ATEH2, Calcium-binding EF hand family protein, Arabidopsis thaliana

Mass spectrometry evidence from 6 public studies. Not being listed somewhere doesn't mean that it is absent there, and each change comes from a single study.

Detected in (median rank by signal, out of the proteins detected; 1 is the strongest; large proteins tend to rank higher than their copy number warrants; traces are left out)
* seedling | #2000 of 5800 (3 studies, 250 to 2200)
* leaf | #2200 of 3700 (1 study)
* seed | #3400 of 7800 (1 study)

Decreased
* Cvi-0 vs Col-0, imbibed seeds, monosomal fraction, in seeds of Arabidopsis thaliana accession Cvi-0 vs seeds of Arabidopsis thaliana accession Col-0: 4.1× (n=3)
* Cvi-0 vs Col-0, imbibed seeds, polysomal fraction, in seeds of Arabidopsis thaliana accession Cvi-0 vs seeds of Arabidopsis thaliana accession Col-0: 2.8× (n=3)